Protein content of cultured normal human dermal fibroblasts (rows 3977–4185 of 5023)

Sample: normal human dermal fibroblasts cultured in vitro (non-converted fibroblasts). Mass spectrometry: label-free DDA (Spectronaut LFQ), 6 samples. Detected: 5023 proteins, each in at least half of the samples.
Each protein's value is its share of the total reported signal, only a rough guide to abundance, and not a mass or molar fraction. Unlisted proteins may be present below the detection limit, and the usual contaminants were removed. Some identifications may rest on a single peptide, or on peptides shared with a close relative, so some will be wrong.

* Guided entry of tail-anchored proteins factor CAMLG (CAMLG) [11 ppm, found in 4 of 6]
* [F-actin]-monooxygenase MICAL3 (MICAL3) [11 ppm, found in 5 of 6]
* Bax inhibitor 1 (TMBIM6) [11 ppm, found in 4 of 6]
* Tumor necrosis factor alpha-induced protein 2 (TNFAIP2) [11 ppm, found in 5 of 6]
* Ras-related protein Rab-43 (RAB43) [11 ppm, found in 4 of 6]
* Zinc finger CCCH-type antiviral protein 1-like (ZC3HAV1L) [11 ppm]
* BLOC-1-related complex subunit 8 (BORCS8) [11 ppm]
* Poliovirus receptor (PVR) [11 ppm]
* Regulator of G-protein signaling 19 (RGS19) [11 ppm]
* mRNA turnover protein 4 homolog (MRTO4) [10 ppm]
* Protein CIP2A (CIP2A) [10 ppm, found in 5 of 6]
* Glycine cleavage system H protein, mitochondrial (GCSH) [10 ppm, found in 5 of 6]
* Kelch-like protein 22 (KLHL22) [10 ppm]
* Ubiquitin-conjugating enzyme E2 G2 (UBE2G2) [10 ppm]
* Tumor necrosis factor receptor superfamily member 10D (TNFRSF10D) [10 ppm]
* Tyrosine--tRNA ligase, mitochondrial (YARS2) [10 ppm]
* Vacuolar protein sorting-associated protein 37C (VPS37C) [10 ppm, found in 4 of 6]
* DNA damage-binding protein 2 (DDB2) [10 ppm]
* Phosphatidylinositol 4-phosphate 5-kinase type-1 alpha (PIP5K1A) [10 ppm, found in 5 of 6]
* Limbic system-associated membrane protein (LSAMP) [10 ppm, found in 4 of 6]
* Uridine-cytidine kinase 2 (UCK2) [10 ppm, found in 5 of 6]
* Leucine--tRNA ligase, mitochondrial (LARS2) [10 ppm]
* Guanine nucleotide exchange factor VAV2 (VAV2) [10 ppm]
* MICOS complex subunit MIC25 (CHCHD6) [10 ppm]
* E3 ubiquitin-protein ligase SMURF2 (SMURF2) [10 ppm, found in 5 of 6]
* Nuclear envelope pore membrane protein POM 121C (POM121C/POM121) [10 ppm, found in 5 of 6]
* OTU domain-containing protein 7B (OTUD7B) [10 ppm]
* Protein Smaug homolog 1 (SAMD4A) [10 ppm]
* DNA-directed RNA polymerase II subunit RPB11-a (POLR2J/POLR2J2/POLR2J3) [10 ppm]
* Rhomboid domain-containing protein 2 (RHBDD2) [10 ppm, found in 3 of 6]
* Ras-related protein Rab-7L1 (RAB29) [10 ppm]
* Alpha-1,6-mannosyl-glycoprotein 2-beta-N-acetylglucosaminyltransferase (MGAT2) [10 ppm]
* Cytoplasmic tRNA 2-thiolation protein 2 (CTU2) [10 ppm, found in 5 of 6]
* Zinc transporter ZIP10 (SLC39A10) [10 ppm]
* Protein FAM234A (FAM234A) [10 ppm]
* Ras GTPase-activating-like protein IQGAP2 (IQGAP2) [10 ppm]
* C2 domain-containing protein 5 (C2CD5) [10 ppm, found in 5 of 6]
* Death-associated protein kinase 3 (DAPK3) [10 ppm]
* BAG family molecular chaperone regulator 5 (BAG5) [10 ppm]
* Solute carrier family 2, facilitated glucose transporter member 6 (SLC2A6) [10 ppm, found in 5 of 6]
* Natural resistance-associated macrophage protein 2 (SLC11A2) [10 ppm, found in 5 of 6]
* Probable ATP-dependent RNA helicase DDX27 (DDX27) [10 ppm]
* Sarcolemmal membrane-associated protein (SLMAP) [10 ppm]
* ATP-binding cassette sub-family B member 10, mitochondrial (ABCB10) [10 ppm]
* Zinc phosphodiesterase ELAC protein 2 (ELAC2) [10 ppm]
* Transmembrane protein 181 (TMEM181) [10 ppm]
* Testis-expressed protein 10 (TEX10) [10 ppm]
* Mitochondrial import receptor subunit TOM22 homolog (TOMM22) [10 ppm]
* Receptor-type tyrosine-protein phosphatase mu (PTPRM) [10 ppm]
* Neuronal growth regulator 1 (NEGR1) [9.9 ppm]
* Alpha-1,3-glucosyltransferase (ALG8) [9.9 ppm]
* Zinc finger Ran-binding domain-containing protein 2 (ZRANB2) [9.9 ppm]
* Phosphoribosyltransferase domain-containing protein 1 (PRTFDC1) [9.9 ppm, found in 4 of 6]
* Protein arginine methyltransferase NDUFAF7, mitochondrial (NDUFAF7) [9.9 ppm, found in 4 of 6]
* Pregnancy-specific beta-1-glycoprotein 1 (PSG1) [9.9 ppm, found in 5 of 6]
* Cleavage and polyadenylation specificity factor subunit 2 (CPSF2) [9.9 ppm]
* Cyclin-dependent kinase 9 (CDK9) [9.9 ppm]
* NmrA-like family domain-containing protein 1 (NMRAL1) [9.8 ppm]
* Tyrosine-protein kinase Fer (FER) [9.8 ppm, found in 5 of 6]
* Autophagy protein 5 (ATG5) [9.8 ppm]
* Thioredoxin reductase 2, mitochondrial (TXNRD2) [9.8 ppm]
* Eukaryotic translation initiation factor 2D (EIF2D) [9.8 ppm]
* Kinesin-associated protein 3 (KIFAP3) [9.8 ppm, found in 3 of 6]
* Bifunctional UDP-N-acetylglucosamine 2-epimerase/N-acetylmannosamine kinase (GNE) [9.8 ppm]
* [Pyruvate dehydrogenase (acetyl-transferring)] kinase isozyme 2, mitochondrial (PDK2) [9.8 ppm, found in 5 of 6]
* Contactin-3 (CNTN3) [9.8 ppm, found in 5 of 6]
* N-acetylglucosamine-1-phosphotransferase subunit gamma (GNPTG) [9.7 ppm, found in 5 of 6]
* SEC14 domain and spectrin repeat-containing protein 1 (SESTD1) [9.7 ppm]
* Mechanosensitive cation channel TMEM63B (TMEM63B) [9.7 ppm]
* Mitochondrial potassium channel (CCDC51) [9.7 ppm]
* Large ribosomal subunit protein mL45 (MRPL45) [9.7 ppm]
* D-2-hydroxyglutarate dehydrogenase, mitochondrial (D2HGDH) [9.7 ppm, found in 5 of 6]
* Ribosomal RNA processing protein 1 homolog B (RRP1B) [9.7 ppm, found in 5 of 6]
* GPI-anchor transamidase (PIGK) [9.7 ppm]
* Cyclin-dependent kinase inhibitor 1 (CDKN1A) [9.7 ppm]
* Pleckstrin homology domain-containing family B member 2 (PLEKHB2) [9.6 ppm]
* Proton-coupled zinc antiporter SLC30A9, mitochondrial (SLC30A9) [9.6 ppm]
* Secernin-3 (SCRN3) [9.6 ppm]
* Mitochondrial outer membrane protein SLC25A46 (SLC25A46) [9.6 ppm]
* Gamma-sarcoglycan (SGCG) [9.6 ppm]
* Complement C1q tumor necrosis factor-related protein 3 (C1QTNF3) [9.6 ppm]
* Twist-related protein 1 (TWIST1/TWIST2) [9.6 ppm, found in 3 of 6]
* Mitochondrial import receptor subunit TOM20 homolog (TOMM20) [9.6 ppm]
* CCHC-type zinc finger nucleic acid binding protein (CNBP) [9.5 ppm]
* BRCA2 and CDKN1A-interacting protein (BCCIP) [9.5 ppm]
* Methyl-CpG-binding protein 2 (MECP2) [9.5 ppm]
* Testis-expressed protein 264 (TEX264) [9.5 ppm]
* Alanine--tRNA ligase, mitochondrial (AARS2) [9.5 ppm]
* WD repeat domain phosphoinositide-interacting protein 3 (WDR45B) [9.4 ppm]
* Small ribosomal subunit protein uS14 (RPS29) [9.4 ppm]
* Secreted frizzled-related protein 1 (SFRP1) [9.4 ppm]
* Cocaine esterase (CES2) [9.4 ppm]
* Serine/threonine-protein phosphatase 2B catalytic subunit gamma isoform (PPP3CC) [9.3 ppm, found in 5 of 6]
* RCC1-like G exchanging factor-like protein (RCC1L) [9.3 ppm, found in 5 of 6]
* RNA-binding protein 42 (RBM42) [9.3 ppm, found in 5 of 6]
* E3 ubiquitin-protein ligase MARCHF5 (MARCHF5) [9.3 ppm]
* Bifunctional arginine demethylase and lysyl-hydroxylase JMJD6 (JMJD6) [9.3 ppm]
* Phospholipid-transporting ATPase IH (ATP11A) [9.3 ppm]
* Presenilin-1 (PSEN1) [9.3 ppm]
* B-cell CLL/lymphoma 7 protein family member C (BCL7C) [9.3 ppm, found in 5 of 6]
* MOB kinase activator 2 (MOB2) [9.2 ppm]
* Formylglycine-generating enzyme (SUMF1) [9.2 ppm]
* Collagen alpha-2(IV) chain (COL4A2) [9.2 ppm]
* BCL2/adenovirus E1B 19 kDa protein-interacting protein 3 (BNIP3) [9.2 ppm]
* Peroxisomal biogenesis factor 3 (PEX3) [9.2 ppm]
* WD repeat-containing protein 37 (WDR37) [9.2 ppm, found in 5 of 6]
* Cyclin-dependent kinase 16 (CDK16) [9.2 ppm, found in 5 of 6]
* Importin-13 (IPO13) [9.2 ppm, found in 4 of 6]
* Peroxiredoxin-like 2A (PRXL2A) [9.2 ppm]
* Amyloid-beta A4 precursor protein-binding family A member 1 (APBA1) [9.2 ppm]
* E3 ubiquitin-protein ligase TRIM38 (TRIM38) [9.1 ppm]
* Dermatan-sulfate epimerase-like protein (DSEL) [9.1 ppm]
* Antiviral innate immune response effector IFIT1 (IFIT1) [9.1 ppm]
* Pericentrin (PCNT) [9.1 ppm, found in 3 of 6]
* BLOC-1-related complex subunit 5 (BORCS5) [9.1 ppm]
* Tumor necrosis factor receptor superfamily member 10B (TNFRSF10B) [9.1 ppm, found in 5 of 6]
* Ribosome production factor 2 homolog (RPF2) [9.1 ppm, found in 5 of 6]
* CGG triplet repeat-binding protein 1 (CGGBP1) [9 ppm]
* Nuclear cap-binding protein subunit 2 (NCBP2) [9 ppm]
* Coiled-coil domain-containing protein 9B (CCDC9B) [9 ppm]
* ATP-dependent DNA/RNA helicase DHX36 (DHX36) [9 ppm]
* LIM domain-containing protein 1 (LIMD1) [9 ppm]
* Casein kinase I isoform alpha (CSNK1A1) [9 ppm]
* Tripartite motif-containing protein 5 (TRIM5) [9 ppm, found in 5 of 6]
* Phospholipase D1 (PLD1) [8.9 ppm]
* Protein PRRC2A (PRRC2A) [8.9 ppm]
* Solute carrier family 35 member E1 (SLC35E1) [8.9 ppm]
* Intersectin-2 (ITSN2) [8.9 ppm]
* Small ribosomal subunit protein mS34 (MRPS34) [8.9 ppm, found in 5 of 6]
* Protein KTI12 homolog (KTI12) [8.9 ppm, found in 5 of 6]
* Transcription and mRNA export factor ENY2 (ENY2) [8.9 ppm]
* Phosducin-like protein (PDCL) [8.9 ppm]
* Transmembrane and ubiquitin-like domain-containing protein 1 (TMUB1) [8.8 ppm]
* RWD domain-containing protein 4 (RWDD4) [8.8 ppm, found in 5 of 6]
* Acyl-CoA dehydrogenase family member 11 (ACAD11) [8.8 ppm, found in 4 of 6]
* Zinc finger protein 638 (ZNF638) [8.8 ppm]
* FAST kinase domain-containing protein 4 (TBRG4) [8.8 ppm]
* Mitochondrial inner membrane m-AAA protease component paraplegin (SPG7) [8.8 ppm, found in 5 of 6]
* SWI/SNF-related matrix-associated actin-dependent regulator of chromatin subfamily B member 1 (SMARCB1) [8.8 ppm, found in 5 of 6]
* Cyclin-dependent kinases regulatory subunit 2 (CKS2) [8.7 ppm]
* Sperm-associated antigen 7 (SPAG7) [8.7 ppm, found in 5 of 6]
* mRNA (2'-O-methyladenosine-N(6)-)-methyltransferase (PCIF1) [8.7 ppm]
* Son of sevenless homolog 1 (SOS1) [8.7 ppm, found in 4 of 6]
* BLOC-2 complex member HPS3 (HPS3) [8.7 ppm, found in 5 of 6]
* Synaptic vesicle glycoprotein 2A (SV2A) [8.7 ppm, found in 3 of 6]
* Peripherin (PRPH) [8.7 ppm, found in 4 of 6]
* Mitofusin-1 (MFN1) [8.6 ppm]
* Signal-induced proliferation-associated 1-like protein 1 (SIPA1L1) [8.6 ppm]
* Polyprenol dehydrogenase (DHRSX) [8.6 ppm]
* Semaphorin-5A (SEMA5A) [8.6 ppm]
* Large ribosomal subunit protein uL30m (MRPL30) [8.6 ppm, found in 5 of 6]
* Maleylacetoacetate isomerase (GSTZ1) [8.5 ppm, found in 4 of 6]
* WW domain-binding protein 11 (WBP11) [8.5 ppm]
* Folliculin (FLCN) [8.5 ppm]
* Cell growth-regulating nucleolar protein (LYAR) [8.5 ppm, found in 5 of 6]
* Bcl2-associated agonist of cell death (BAD) [8.5 ppm]
* Protein FAM210A (FAM210A) [8.5 ppm, found in 5 of 6]
* Mitochondrial genome maintenance exonuclease 1 (MGME1) [8.5 ppm, found in 5 of 6]
* Pappalysin-1 (PAPPA) [8.5 ppm, found in 5 of 6]
* Aldo-keto reductase family 1 member B10 (AKR1B10) [8.4 ppm]
* E3 ubiquitin-protein ligase RNF14 (RNF14) [8.4 ppm]
* Armadillo repeat-containing protein 6 (ARMC6) [8.4 ppm, found in 3 of 6]
* Kinetochore protein NDC80 homolog (NDC80) [8.4 ppm]
* Interferon regulatory factor 2-binding protein 2 (IRF2BP2) [8.4 ppm]
* Protein furry homolog-like (FRYL) [8.3 ppm]
* Tumor necrosis factor receptor superfamily member 3 (LTBR) [8.3 ppm, found in 5 of 6]
* E3 ubiquitin-protein ligase ARIH2 (ARIH2) [8.3 ppm, found in 5 of 6]
* Sphingomyelin phosphodiesterase 4 (SMPD4) [8.3 ppm]
* ER membrane protein complex subunit 6 (EMC6) [8.3 ppm, found in 3 of 6]
* Cytosolic iron-sulfur assembly component 2B (CIAO2B) [8.2 ppm]
* Tyrosine-protein kinase ABL1 (ABL1) [8.2 ppm, found in 5 of 6]
* DNA polymerase epsilon subunit 3 (POLE3) [8.2 ppm, found in 3 of 6]
* Deoxyhypusine hydroxylase (DOHH) [8.2 ppm]
* ATP-dependent RNA helicase DDX18 (DDX18) [8.2 ppm]
* Death domain-containing protein CRADD (CRADD) [8.2 ppm]
* Mitogen-activated protein kinase 7 (MAPK7) [8.2 ppm]
* vitamin-K-epoxide reductase (warfarin-sensitive) (VKORC1L1) [8.2 ppm]
* TBC1 domain family member 20 (TBC1D20) [8.2 ppm]
* Sickle tail protein homolog (KIAA1217) [8.1 ppm, found in 5 of 6]
* Etoposide-induced protein 2.4 homolog (EI24) [8.1 ppm]
* Exosome complex component 10 (EXOSC10) [8.1 ppm]
* Conserved oligomeric Golgi complex subunit 4 (COG4) [8.1 ppm]
* Regulator of nonsense transcripts 2 (UPF2) [8.1 ppm]
* E3 ubiquitin-protein ligase MIB1 (MIB1) [8 ppm, found in 4 of 6]
* Glycosylphosphatidylinositol anchor attachment 1 (GPAA1) [8 ppm]
* Ribosomal protein uL30-like (RPL7L1) [8 ppm]
* DDB1- and CUL4-associated factor 6 (DCAF6) [8 ppm]
* Inactive rhomboid protein 1 (RHBDF1) [8 ppm, found in 3 of 6]
* Large ribosomal subunit protein mL55 (MRPL55) [8 ppm]
* Protein FMC1 homolog (FMC1) [7.9 ppm]
* MIF4G domain-containing protein (MIF4GD) [7.9 ppm, found in 5 of 6]
* ATP-dependent RNA helicase DDX39A (DDX39A) [7.9 ppm]
* Coagulation factor XIII A chain (F13A1) [7.9 ppm, found in 4 of 6]
* Protein odr-4 homolog (ODR4) [7.9 ppm, found in 5 of 6]
* Serine/threonine-protein kinase PAK 4 (PAK4) [7.9 ppm]
* RAF proto-oncogene serine/threonine-protein kinase (RAF1) [7.9 ppm]
* CD82 antigen (CD82) [7.9 ppm]
* Tight junction-associated protein 1 (TJAP1) [7.9 ppm]
* Casein kinase I isoform gamma-1 (CSNK1G1) [7.8 ppm, found in 4 of 6]
* Pre-mRNA-splicing factor ATP-dependent RNA helicase PRP16 (DHX38) [7.8 ppm, found in 5 of 6]
* BCL2/adenovirus E1B 19 kDa protein-interacting protein 3-like (BNIP3L) [7.8 ppm]
* RalA-binding protein 1 (RALBP1) [7.8 ppm, found in 3 of 6]
* Negative elongation factor B (NELFB) [7.8 ppm]
* Inositol polyphosphate 5-phosphatase K (INPP5K) [7.8 ppm]
* Pleckstrin homology-like domain family A member 3 (PHLDA3) [7.7 ppm]
* Chondroitin sulfate glucuronyltransferase (CHPF2) [7.7 ppm, found in 4 of 6]
* Phosphatidylinositol 4,5-bisphosphate 3-kinase catalytic subunit alpha isoform (PIK3CA) [7.7 ppm, found in 5 of 6]
* Alternative protein MKKS (MKKS) [7.7 ppm, found in 4 of 6]
* Ras association domain-containing protein 2 (RASSF2) [7.7 ppm]